**Zea mays DANA2 (LOC542205)**

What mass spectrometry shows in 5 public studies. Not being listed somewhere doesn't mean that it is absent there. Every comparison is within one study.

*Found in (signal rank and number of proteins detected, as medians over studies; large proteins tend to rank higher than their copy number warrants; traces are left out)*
• leaf	rank 310 of 1500 (3 studies, 290 to 320)
• root	rank 540 of 1600 (2 studies, 530 to 550)

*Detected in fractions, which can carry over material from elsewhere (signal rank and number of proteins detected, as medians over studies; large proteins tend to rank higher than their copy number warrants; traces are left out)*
• leaf, depleted of abundant proteins	rank 510 of 2100 (1 study)

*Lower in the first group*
• leaves of popcorn maize seedlings of the osmotic-tolerant inbred line 1824-2 | PEG osmotic stress vs control in tolerant line | 3.1× (n=3)
• leaves of popcorn maize seedlings of the osmotic-sensitive inbred line 1877-3 | PEG osmotic stress vs control in sensitive line | 5.3× (n=3)
• roots of popcorn inbred line L80 (low nitrogen use efficiency) at V6 stage | low nitrogen (10% N) vs high nitrogen (100% N) | quantified only in L80 high N (n=3)